**vtg2 Vitellogenin 2 in Danio rerio**

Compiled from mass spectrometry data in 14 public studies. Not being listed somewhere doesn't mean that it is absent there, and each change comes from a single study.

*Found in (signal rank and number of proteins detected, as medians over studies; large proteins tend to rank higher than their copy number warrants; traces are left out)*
embryo [#4 of 1500 (3 studies, 2 to 9)]
gut [#14 of 480 (1 study)]
ventricle [#130 of 5000 (1 study)]
endothelial cells [#92 of 2000 (1 study)]
heart [#88 of 1200 (1 study)]
heart atrium [#120 of 830 (1 study)]
eye [#180 of 1700 (2 studies, 150 to 200)]
larva [#220 of 1300 (1 study)]
liver [#1000 of 5200 (1 study)]
testis [#540 of 1100 (1 study)]
larval trunk [#1600 of 5700 (1 study)]